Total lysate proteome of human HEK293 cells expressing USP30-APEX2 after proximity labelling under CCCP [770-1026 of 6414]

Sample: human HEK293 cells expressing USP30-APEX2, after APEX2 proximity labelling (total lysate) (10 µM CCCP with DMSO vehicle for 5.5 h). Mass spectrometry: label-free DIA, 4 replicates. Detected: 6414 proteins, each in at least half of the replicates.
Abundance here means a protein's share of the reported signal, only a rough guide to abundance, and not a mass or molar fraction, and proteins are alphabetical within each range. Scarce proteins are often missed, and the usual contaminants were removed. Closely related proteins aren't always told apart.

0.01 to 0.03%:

| Gene | Name |
| --- | --- |
| ABCE1 | ATP-binding cassette sub-family E member 1 |
| ABCF1 | ATP-binding cassette sub-family F member 1 |
| ACAA2 | 3-ketoacyl-CoA thiolase, mitochondrial |
| ACIN1 | Apoptotic chromatin condensation inducer in the nucleus |
| ACOT7 | Cytosolic acyl coenzyme A thioester hydrolase |
| ADH5 | Alcohol dehydrogenase class-3 |
| ADK | Adenosine kinase |
| ADRM1 | Proteasomal ubiquitin receptor ADRM1 |
| AIMP1 | Aminoacyl tRNA synthase complex-interacting multifunctional protein 1 |
| AIMP2 | Aminoacyl tRNA synthase complex-interacting multifunctional protein 2 |
| AIP | AH receptor-interacting protein |
| ALDH2 | Aldehyde dehydrogenase, mitochondrial |
| ANXA11 | Annexin A11 |
| ANXA7 | Annexin A7 |
| AP1B1 | AP-1 complex subunit beta-1 |
| ARCN1 | Coatomer subunit delta |
| ARF5 | ADP-ribosylation factor 5 |
| ARL3 | ADP-ribosylation factor-like protein 3 |
| ARPC1A | Actin-related protein 2/3 complex subunit 1A |
| ARPC5 | Actin-related protein 2/3 complex subunit 5 |
| ATP1B1 | Sodium/potassium-transporting ATPase subunit beta-1 |
| ATP5MK | ATP synthase F(0) complex subunit k, mitochondrial |
| ATP6V0C | V-type proton ATPase 16 kDa proteolipid subunit c |
| ATP6V1A | V-type proton ATPase catalytic subunit A |
| ATP9A | Probable phospholipid-transporting ATPase IIA |
| BAG6 | Large proline-rich protein BAG6 |
| BLVRA | Biliverdin reductase A |
| BRI3BP | BRI3-binding protein |
| BZW1 | eIF5-mimic protein 2 |
| CARHSP1 | Calcium-regulated heat-stable protein 1 |
| CBFB | Core-binding factor subunit beta |
| CCAR2 | Cell cycle and apoptosis regulator protein 2 |
| CCDC124 | Coiled-coil domain-containing protein 124 |
| CDC5L | Cell division cycle 5-like protein |
| CDK4 | Cyclin-dependent kinase 4 |
| CHCHD3 | MICOS complex subunit MIC19 |
| CHD4 | Chromodomain-helicase-DNA-binding protein 4 |
| CHORDC1 | Cysteine and histidine-rich domain-containing protein 1 |
| CIRBP | Cold-inducible RNA-binding protein |
| CISD2 | CDGSH iron-sulfur domain-containing protein 2 |
| CKMT1A | Creatine kinase U-type, mitochondrial |
| CLNS1A | Methylosome subunit pICln |
| CLUH | Clustered mitochondria protein homolog |
| CMC1 | COX assembly mitochondrial protein homolog |
| CNN3 | Calponin-3 |
| COMT | Catechol O-methyltransferase |
| COPB2 | Coatomer subunit beta' |
| COPE | Coatomer subunit epsilon |
| COPZ1 | Coatomer subunit zeta-1 |
| COQ6 | Ubiquinone biosynthesis monooxygenase COQ6, mitochondrial |
| CORO1C | Coronin-1C |
| CORO7 | Coronin-7 |
| COTL1 | Coactosin-like protein |
| COX5A | Cytochrome c oxidase subunit 5A, mitochondrial |
| CRNKL1 | Crooked neck-like protein 1 |
| CSNK2A1 | Casein kinase II subunit alpha |
| CSNK2B | Casein kinase II subunit beta |
| CSTF2 | Cleavage stimulation factor subunit 2 |
| CUL4B | Cullin-4B |
| CUTA | Protein CutA |
| DAD1 | Dolichyl-diphosphooligosaccharide--protein glycosyltransferase subunit DAD1 |
| DAZAP1 | DAZ-associated protein 1 |
| DCXR | L-xylulose reductase |
| DDX19A | ATP-dependent RNA helicase DDX19A |
| DLST | Dihydrolipoyllysine-residue succinyltransferase component of 2-oxoglutarate dehydrogenase complex, mitochondrial |
| DNAJA2 | DnaJ homolog subfamily A member 2 |
| DNAJB1 | DnaJ homolog subfamily B member 1 |
| DNAJC9 | DnaJ homolog subfamily C member 9 |
| DNM1L | Dynamin-1-like protein |
| DPYSL2 | Dihydropyrimidinase-related protein 2 |
| DPYSL5 | Dihydropyrimidinase-related protein 5 |
| DRAP1 | Dr1-associated corepressor |
| DRG1 | Developmentally-regulated GTP-binding protein 1 |
| DSTN | Destrin |
| DYNC1I2 | Cytoplasmic dynein 1 intermediate chain 2 |
| DYNC1LI1 | Cytoplasmic dynein 1 light intermediate chain 1 |
| EBNA1BP2 | Probable rRNA-processing protein EBP2 |
| EBP | 3-beta-hydroxysteroid-Delta(8),Delta(7)-isomerase |
| EFTUD2 | 116 kDa U5 small nuclear ribonucleoprotein component |
| EIF1 | Eukaryotic translation initiation factor 1 |
| EIF3H | Eukaryotic translation initiation factor 3 subunit H |
| EIF3J | Eukaryotic translation initiation factor 3 subunit J |
| EIF5 | Eukaryotic translation initiation factor 5 |
| EIF5B | Eukaryotic translation initiation factor 5B |
| EMC7 | Endoplasmic reticulum membrane protein complex subunit 7 |
| ENSA | Alpha-endosulfine |
| EPB41L2 | Band 4.1-like protein 2 |
| ERH | Enhancer of rudimentary homolog |
| ERP29 | Endoplasmic reticulum resident protein 29 |
| ESYT1 | Extended synaptotagmin-1 |
| FANCI | Fanconi anemia group I protein |
| FARSA | Phenylalanine--tRNA ligase alpha subunit |
| FKBP10 | Peptidyl-prolyl cis-trans isomerase FKBP10 |
| FKBP2 | Peptidyl-prolyl cis-trans isomerase FKBP2 |
| FLNB | Filamin-B |
| FUBP3 | Far upstream element-binding protein 3 |
| GDI1 | Rab GDP dissociation inhibitor alpha |
| GET3 | ATPase GET3 |
| GNAI2 | Guanine nucleotide-binding protein G(i) subunit alpha-2 |
| GNL3 | Guanine nucleotide-binding protein-like 3 |
| GSS | Glutathione synthetase |
| GTF2I | General transcription factor II-I |
| HADH | Hydroxyacyl-coenzyme A dehydrogenase, mitochondrial |
| HADHA | Trifunctional enzyme subunit alpha, mitochondrial |
| HADHB | Trifunctional enzyme subunit beta, mitochondrial |
| HDGFL2 | Hepatoma-derived growth factor-related protein 2 |
| HK1 | Hexokinase-1 |
| HMGN3 | High mobility group nucleosome-binding domain-containing protein 3 |
| HNRNPUL2 | Heterogeneous nuclear ribonucleoprotein U-like protein 2 |
| HP1BP3 | Heterochromatin protein 1-binding protein 3 |
| HSPH1 | Heat shock protein 105 kDa |
| HYOU1 | Hypoxia up-regulated protein 1 |
| IDE | Insulin-degrading enzyme |
| IDH1 | Isocitrate dehydrogenase [NADP] cytoplasmic |
| IDH3G | Isocitrate dehydrogenase [NAD] subunit gamma, mitochondrial |
| IMMT | MICOS complex subunit MIC60 |
| IPO4 | Importin-4 |
| JPT1 | Jupiter microtubule associated homolog 1 |
| KCTD12 | BTB/POZ domain-containing protein KCTD12 |
| KIF5B | Kinesin-1 heavy chain |
| KIFC1 | Kinesin-like protein KIFC1 |
| LAP3 | Cytosol aminopeptidase |
| LETM1 | Mitochondrial proton/calcium exchanger protein |
| LONP1 | Lon protease homolog, mitochondrial |
| LSM3 | U6 snRNA-associated Sm-like protein LSm3 |
| LUC7L2 | Putative RNA-binding protein Luc7-like 2 |
| LYPLA1 | Acyl-protein thioesterase 1 |
| MACF1 | Microtubule-actin cross-linking factor 1, isoforms 1/2/3/4/5 |
| MAD1L1 | Mitotic spindle assembly checkpoint protein MAD1 |
| MCM2 | DNA replication licensing factor MCM2 |
| MCM5 | DNA replication licensing factor MCM5 |
| MCTS1 | Malignant T-cell-amplified sequence 1 |
| MED14 | Mediator of RNA polymerase II transcription subunit 14 |
| MGST2 | Microsomal glutathione S-transferase 2 |
| MPG | DNA-3-methyladenine glycosylase |
| MRPL12 | Large ribosomal subunit protein bL12m |
| MRTO4 | mRNA turnover protein 4 homolog |
| MSH2 | DNA mismatch repair protein Msh2 |
| MTA2 | Metastasis-associated protein MTA2 |
| MTCH2 | Mitochondrial carrier homolog 2 |
| MYBBP1A | Myb-binding protein 1A |
| NAA15 | N-alpha-acetyltransferase 15, NatA auxiliary subunit |
| NAT10 | RNA cytidine acetyltransferase |
| NDUFA10 | NADH dehydrogenase [ubiquinone] 1 alpha subcomplex subunit 10, mitochondrial |
| NDUFA4 | Cytochrome c oxidase subunit NDUFA4 |
| NDUFB10 | NADH dehydrogenase [ubiquinone] 1 beta subcomplex subunit 10 |
| NDUFC2 | NADH dehydrogenase [ubiquinone] 1 subunit C2 |
| NECAP2 | Adaptin ear-binding coat-associated protein 2 |
| NELFA | Negative elongation factor A |
| NMT1 | Glycylpeptide N-tetradecanoyltransferase 1 |
| NOC3L | Nucleolar complex protein 3 homolog |
| NOP2 | 28S rRNA (cytosine(4447)-C(5))-methyltransferase |
| NSUN2 | RNA cytosine C(5)-methyltransferase NSUN2 |
| NUDT5 | ADP-sugar pyrophosphatase |
| NUP50 | Nuclear pore complex protein Nup50 |
| NUP93 | Nuclear pore complex protein Nup93 |
| PAFAH1B2 | Platelet-activating factor acetylhydrolase IB subunit alpha2 |
| PDCD4 | Programmed cell death protein 4 |
| PGM1 | Phosphoglucomutase-1 |
| PGM2 | Phosphopentomutase |
| PGM3 | Phosphoacetylglucosamine mutase |
| PITPNB | Phosphatidylinositol transfer protein beta isoform |
| POLD3 | DNA polymerase delta subunit 3 |
| POLR2E | DNA-directed RNA polymerases I, II, and III subunit RPABC1 |
| POTEE | POTE ankyrin domain family member E |
| PPAT | Amidophosphoribosyltransferase |
| PPIH | Peptidyl-prolyl cis-trans isomerase H |
| PPIL1 | Peptidyl-prolyl cis-trans isomerase-like 1 |
| PPM1G | Protein phosphatase 1G |
| PPP1CA | Serine/threonine-protein phosphatase PP1-alpha catalytic subunit |
| PREP | Prolyl endopeptidase |
| PRKACA | cAMP-dependent protein kinase catalytic subunit alpha |
| PRPF6 | Pre-mRNA-processing factor 6 |
| PSMB3 | Proteasome subunit beta type-3 |
| PSMD1 | 26S proteasome non-ATPase regulatory subunit 1 |
| PSMD10 | 26S proteasome non-ATPase regulatory subunit 10 |
| PSMD12 | 26S proteasome non-ATPase regulatory subunit 12 |
| PSMD3 | 26S proteasome non-ATPase regulatory subunit 3 |
| PUF60 | Poly(U)-binding-splicing factor PUF60 |
| QKI | KH domain-containing RNA-binding protein QKI |
| RAB35 | Ras-related protein Rab-35 |
| RAD23A | UV excision repair protein RAD23 homolog A |
| RBM12 | RNA-binding protein 12 |
| RBX1 | E3 ubiquitin-protein ligase RBX1 |
| RNPEP | Aminopeptidase B |
| RPA2 | Replication protein A 32 kDa subunit |
| RPA3 | Replication protein A 14 kDa subunit |
| RPS27L | Ribosomal protein eS27-like |
| RPS29 | Small ribosomal subunit protein uS14 |
| RPS6KA3 | Ribosomal protein S6 kinase alpha-3 |
| RRM1 | Ribonucleoside-diphosphate reductase large subunit |
| SBDS | Ribosome maturation protein SBDS |
| SCO1 | Protein SCO1 homolog, mitochondrial |
| SCP2 | Sterol carrier protein 2 |
| SDHB | Succinate dehydrogenase [ubiquinone] iron-sulfur subunit, mitochondrial |
| SEPTIN2 | Septin-2 |
| SEPTIN7 | Septin-7 |
| SEPTIN9 | Septin-9 |
| SERPINB6 | Serpin B6 |
| SERPINH1 | Serpin H1 |
| SF1 | Splicing factor 1 |
| SF3A2 | Splicing factor 3A subunit 2 |
| SF3B6 | Splicing factor 3B subunit 6 |
| SGTA | Small glutamine-rich tetratricopeptide repeat-containing protein alpha |
| SH3BGRL3 | SH3 domain-binding glutamic acid-rich-like protein 3 |
| SH3GL1 | Endophilin-A2 |
| SLC16A1 | Monocarboxylate transporter 1 |
| SLC25A1 | Tricarboxylate transport protein, mitochondrial |
| SLC25A10 | Mitochondrial dicarboxylate carrier |
| SLC25A11 | Mitochondrial 2-oxoglutarate/malate carrier protein |
| SMARCA5 | SWI/SNF-related matrix-associated actin-dependent regulator of chromatin subfamily A member 5 |
| SMC1A | Structural maintenance of chromosomes protein 1A |
| SMN1 | Survival motor neuron protein |
| SNRPB2 | U2 small nuclear ribonucleoprotein B'' |
| SNU13 | NHP2-like protein 1 |
| SON | Protein SON |
| SRP68 | Signal recognition particle subunit SRP68 |
| SRRM2 | Serine/arginine repetitive matrix protein 2 |
| SRSF10 | Serine/arginine-rich splicing factor 10 |
| SRSF11 | Serine/arginine-rich splicing factor 11 |
| STRBP | Spermatid perinuclear RNA-binding protein |
| SUCLG1 | Succinate--CoA ligase [ADP/GDP-forming] subunit alpha, mitochondrial |
| SURF4 | Surfeit locus protein 4 |
| SYNGR2 | Synaptogyrin-2 |
| TARDBP | TAR DNA-binding protein 43 |
| TBL1XR1 | F-box-like/WD repeat-containing protein TBL1XR1 |
| TCEA1 | Transcription elongation factor A protein 1 |
| TFRC | Transferrin receptor protein 1 |
| THRAP3 | Thyroid hormone receptor-associated protein 3 |
| TIAL1 | Nucleolysin TIAR |
| TIMM13 | Mitochondrial import inner membrane translocase subunit Tim13 |
| TLN1 | Talin-1 |
| TMED10 | Transmembrane emp24 domain-containing protein 10 |
| TMED9 | Transmembrane emp24 domain-containing protein 9 |
| TMEM97 | Sigma intracellular receptor 2 |
| TMX1 | Thioredoxin-related transmembrane protein 1 |
| TNPO1 | Transportin-1 |
| TOP2A | DNA topoisomerase 2-alpha |
| TPT1 | Translationally-controlled tumor protein |
| TRA2A | Transformer-2 protein homolog alpha |
| TRMT112 | Multifunctional methyltransferase subunit TRM112-like protein |
| TSPAN3 | Tetraspanin-3 |
| TUBG1 | Tubulin gamma-1 chain |
| TXNDC12 | Thioredoxin domain-containing protein 12 |
| TXNL1 | Thioredoxin-like protein 1 |
| TYMS | Thymidylate synthase |
| U2SURP | U2 snRNP-associated SURP motif-containing protein |
| UFC1 | Ubiquitin-fold modifier-conjugating enzyme 1 |
| UPF1 | Regulator of nonsense transcripts 1 |
| UQCRQ | Cytochrome b-c1 complex subunit 8 |
| VMA21 | Vacuolar ATPase assembly integral membrane protein VMA21 |
| VPS4B | Vacuolar protein sorting-associated protein 4B |
| WBP11 | WW domain-binding protein 11 |
| WDR1 | WD repeat-containing protein 1 |
| YTHDF1 | YTH domain-containing family protein 1 |
| ZMPSTE24 | CAAX prenyl protease 1 homolog |
| ZYX | Zyxin |